# MYH11 – Myosin heavy chain 11, Felis catus [A0ABI7XLU1]

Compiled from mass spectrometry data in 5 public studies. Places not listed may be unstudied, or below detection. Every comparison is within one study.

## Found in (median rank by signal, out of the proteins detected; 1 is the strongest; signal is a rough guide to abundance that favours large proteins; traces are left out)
renal medulla [no. 110 of 2400 (1 study)]
renal cortex [no. 180 of 2600 (1 study)]
connective tissue [no. 370 of 1800 (1 study)]
heart [no. 230 of 530 (1 study)]
brain [no. 600 of 1300 (1 study)]
oocytes [no. 1700 of 3200 (1 study)]